== Tinag (Tubulointerstitial nephritis antigen-like), Rattus norvegicus [Q66HF6] ==

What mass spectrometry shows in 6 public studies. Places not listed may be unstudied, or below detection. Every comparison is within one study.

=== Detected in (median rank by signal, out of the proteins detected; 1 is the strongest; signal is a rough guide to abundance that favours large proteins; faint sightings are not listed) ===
- glomerulus | no. 210 of 6200 (1 study)
- kidney | no. 680 of 6200 (4 studies, 630 to 750)
- kidney tubules | no. 740 of 5900 (1 study)
- skeletal muscle | no. 1100 of 3400 (1 study)

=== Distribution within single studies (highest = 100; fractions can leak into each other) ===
- kidney 100, skeletal muscle 33, testis 3

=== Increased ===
- NHE6 knockout vs wild type — hippocampus of 8.5-month-old male rats — 1.6-fold (n=7)

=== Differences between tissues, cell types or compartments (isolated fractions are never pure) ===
- kidney vs liver — Rattus norvegicus — quantified only in kidney (n=3)
- tubules vs glomeruli, after ex vivo perifusion — Rattus norvegicus — 5.3-fold lower (n=3)
- lung vs kidney — Rattus norvegicus — quantified only in kidney (n=4)
- leg muscle vs kidney — Rattus norvegicus — 2.6-fold lower (n=4)
- testis vs kidney — Rattus norvegicus — 32-fold lower (n=4)